== CHLRE_02g094250v5 Mitochondrial carrier protein, Chlamydomonas reinhardtii ==

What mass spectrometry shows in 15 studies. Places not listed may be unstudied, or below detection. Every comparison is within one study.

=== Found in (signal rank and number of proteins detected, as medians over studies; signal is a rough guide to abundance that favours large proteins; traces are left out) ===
• cultured cells: #890 of 2800 (12 studies, middle half 760 to 1200)

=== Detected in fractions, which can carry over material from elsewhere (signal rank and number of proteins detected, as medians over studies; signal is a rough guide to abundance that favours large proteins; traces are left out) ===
• cultured cells, thylakoid membranes: #150 of 1300 (1 study)
• cultured cells, mitochondria: #110 of 600 (1 study)
• cultured cells, membranes: #320 of 1800 (1 study)
• cultured cells, thylakoids: #460 of 2200 (1 study)